Title: UBX domain protein 1 (UBXN1) in Macaca fascicularis [A0A2K5VTT1]

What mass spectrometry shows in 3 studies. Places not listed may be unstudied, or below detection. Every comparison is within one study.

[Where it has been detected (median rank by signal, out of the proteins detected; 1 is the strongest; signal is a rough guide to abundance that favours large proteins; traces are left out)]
- spinal cord; no. 1400 of 5200 (1 study)
- cerebral cortex; no. 1700 of 5300 (1 study)
- liver; no. 2400 of 4300 (1 study)

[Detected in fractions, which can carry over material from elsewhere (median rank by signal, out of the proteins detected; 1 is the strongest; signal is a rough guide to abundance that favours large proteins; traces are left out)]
- cerebral cortex, synaptosomes; no. 1600 of 7900 (1 study)